== THO complex 7 (THOC7), Chlorocebus sabaeus ==

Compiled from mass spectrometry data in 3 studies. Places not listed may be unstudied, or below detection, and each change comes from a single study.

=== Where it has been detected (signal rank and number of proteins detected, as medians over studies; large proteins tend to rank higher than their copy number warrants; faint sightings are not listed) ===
* Vero E6 cells (Chlorocebus sabaeus with Severe acute respiratory syndrome coronavirus 2) | #2400 of 5200 (2 studies, 1800 to 2900)
* Vero E6 cells | #2900 of 5100 (2 studies, 2800 to 3000)
* COS-7 cells | #3700 of 7900 (1 study)